# Mus musculus Ighv1-72 (Ig heavy chain V region 1-72) [P06328]

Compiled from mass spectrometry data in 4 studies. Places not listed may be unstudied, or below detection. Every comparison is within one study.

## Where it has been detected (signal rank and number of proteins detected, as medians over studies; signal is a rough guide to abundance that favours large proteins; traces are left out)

- feces [rank 82 of 140 (1 study)]

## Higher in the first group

- decellularized extracellular matrix of colon from mice; DSS colitis day 38 vs healthy: 3.3-fold (n=5)
- decellularized extracellular matrix of colon from mice; DSS colitis day 80 vs healthy: 2.6-fold (n=5)

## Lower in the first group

- kidney of adult male C57BL/6 mice; sepsis-associated acute kidney injury vs sepsis without kidney injury, both 24 h after LPS: 30-fold (n=6)

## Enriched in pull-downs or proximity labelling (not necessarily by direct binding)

- immunoprecipitates from wild-type E16.5 foetal testes of mice; anti-TPR IP vs control rabbit serum IP: 2-fold (n=3)